# ARA1, D-arabinose dehydrogenase [NAD(P)+] heavy chain in Saccharomyces cerevisiae [P38115]

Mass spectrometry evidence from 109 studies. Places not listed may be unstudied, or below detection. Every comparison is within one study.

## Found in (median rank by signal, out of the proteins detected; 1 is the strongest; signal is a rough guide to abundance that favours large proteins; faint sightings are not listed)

- meiotic cells	#160 of 2600 (1 study)
- colonies	#230 of 2500 (1 study)
- cultured cells	#360 of 2800 (97 studies, middle half 220 to 500)
- yeast bread (Triticum aestivum with Saccharomyces cerevisiae)	#620 of 1400 (1 study)

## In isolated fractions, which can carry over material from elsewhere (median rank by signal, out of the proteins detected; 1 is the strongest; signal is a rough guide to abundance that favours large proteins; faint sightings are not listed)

- cultured cells, soluble fraction	#180 of 2200 (4 studies, 93 to 280)
- cultured cells, insoluble fraction	#320 of 2800 (1 study)
- cultured cells, cytosol	#400 of 2600 (1 study)
- cultured cells, vacuoles	#490 of 2000 (1 study)
- cultured cells, nucleus	#740 of 3400 (1 study)
- cultured cells, mitochondria	#690 of 2800 (2 studies, 550 to 840)

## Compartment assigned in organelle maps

- cytosol	yeast cells

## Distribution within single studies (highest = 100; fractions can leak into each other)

- fractions of cultured cells: whole 100, carbonate-washed membranes 13, crude membranes 12, ER membranes, Rtn1 immunoisolation 4
- fractions of cultured cells: cytosol 100, 3,000 g pellet 22, 1,000 g pellet 20, 12,000 g pellet 19, down to 78,000 g pellet 3

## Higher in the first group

- tunicamycin (4 h) vs untreated [wild-type Saccharomyces cerevisiae cells grown in SCD medium]: 3.3-fold (n=4)
- rpn4 deletion vs wild type, both untreated [wild-type Saccharomyces cerevisiae cells grown in SCD medium]: 2-fold (n=4)
- tunicamycin (4 h) vs untreated, in rpn4 deletion cells [wild-type Saccharomyces cerevisiae cells grown in SCD medium]: 1.8-fold (n=4)
- 42 °C for 60 min vs 25 °C, wild type [Saccharomyces cerevisiae cells]: 1.8-fold (n=3)
- 42 °C for 60 min vs 25 °C, Hsf1-depleted Msn2/4-deleted cells [Saccharomyces cerevisiae cells]: 1.6-fold (n=3)
- 42 °C for 30 min vs 25 °C, control strain [Saccharomyces cerevisiae anchor-away strain cells]: 1.7-fold (n=3)
- 2 h glycerol at 37°C vs glucose, wild type [Saccharomyces cerevisiae BY4741 cells]: 1.5-fold (n=4)
- desiccated and rehydrated soluble fraction vs total lysate [clarified lysate of Saccharomyces cerevisiae BY4742 cells from log-phase culture]: 2.4-fold (n=3)
- 8 mM DTT (2 h) vs untreated [whole-cell homogenate of Saccharomyces cerevisiae (strain SSY122) cells grown in SCD medium]: 2-fold (n=3)
- 2 ug/ml tunicamycin (3 h) vs untreated [whole-cell homogenate of Saccharomyces cerevisiae (strain SSY122) cells grown in SCD medium]: 1.7-fold (n=3)
- ethanol vs glucose as carbon source, wild type [Saccharomyces cerevisiae cells]: 2.3-fold (n=4)
- prior heat shock vs no heat shock, 1 h glucose starvation with antimycin A [haploid Saccharomyces cerevisiae cells grown in SCD medium]: 1.5-fold (n=4)

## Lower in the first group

- Hsf1 depletion with Msn2/Msn4 deletion vs wild type, at 37 °C for 60 min [Saccharomyces cerevisiae cells]: 1.8-fold (n=2)
- Hsf1 depletion with Msn2/Msn4 deletion vs control strain, at 37 °C for 30 min [Saccharomyces cerevisiae anchor-away strain cells]: 1.7-fold (n=3)
- Hsf1 depletion with Msn2/Msn4 deletion vs control strain, at 42 °C for 30 min [Saccharomyces cerevisiae anchor-away strain cells]: 1.7-fold (n=3)
- 2 h recovery vs YPE growth, wild type [Saccharomyces cerevisiae cells]: 1.8-fold (n=3)
- pho81 deletion vs wild type, both under phosphate starvation [Saccharomyces cerevisiae W303-derived yeast cells]: 1.5-fold (n=3)

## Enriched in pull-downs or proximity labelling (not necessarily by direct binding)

- His-Hsp90-Bpa pull-down vs untagged strain pull-down [cobalt-affinity pull-downs from UV-irradiated Saccharomyces cerevisiae W303 cells]: quantified only in Hsp90-Bpa (n=3)

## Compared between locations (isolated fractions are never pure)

- Elo3-isolated ER membranes vs whole cell lysate [Saccharomyces cerevisiae cells expressing Elo3 bait grown in SCD complete medium]: 8.2-fold lower (n=3)
- Rtn1-isolated ER membranes vs whole cell lysate [Saccharomyces cerevisiae cells expressing Rtn1 bait grown in SCD complete medium]: 8.3-fold lower (n=3)

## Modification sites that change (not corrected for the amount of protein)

- T151 phosphorylation (P38115): 8 days of starvation vs exponential growth, both untreated [Saccharomyces cerevisiae cells grown in SD medium]: 3-fold higher (n=3)
- T151 phosphorylation (P38115): heat shock vs exponential growth, both untreated [Saccharomyces cerevisiae cells grown in SD medium]: quantified only in exponential untreated (n=3)
- T333 phosphorylation (P38115): rapamycin for 1 h vs untreated, in npr1 deletion cells [Saccharomyces cerevisiae cells grown in synthetic dextrose complete medium]: 2.1-fold higher (n=3)